# Dmel\CG1674 (Uncharacterized protein, isoform L) in Drosophila melanogaster

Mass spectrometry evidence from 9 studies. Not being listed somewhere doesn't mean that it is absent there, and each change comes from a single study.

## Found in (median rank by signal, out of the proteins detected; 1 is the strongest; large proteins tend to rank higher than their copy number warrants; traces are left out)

flight muscle [no. 170 of 2200 (1 study)]
prepupa [no. 350 of 6900 (1 study)]
larva [no. 410 of 5100 (2 studies, 160 to 670)]
whole body [no. 600 of 4300 (2 studies, 300 to 890)]
head [no. 960 of 5100 (2 studies, 610 to 1300)]
female reproductive tract [no. 660 of 1700 (1 study)]

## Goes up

dissected guts of adult male Drosophila melanogaster; P. entomophila infection (6 h) vs uninfected: 1.6× (n=5)
dissected guts of adult male Drosophila melanogaster; P. entomophila infection (16 h) vs uninfected: 2.3× (n=5)
dissected guts of adult female Drosophila melanogaster; P. entomophila infection (16 h) vs uninfected: 2.8× (n=5)

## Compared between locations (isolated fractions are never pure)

Drosophila melanogaster; jump muscle vs flight muscle: 1.8× higher (n=2)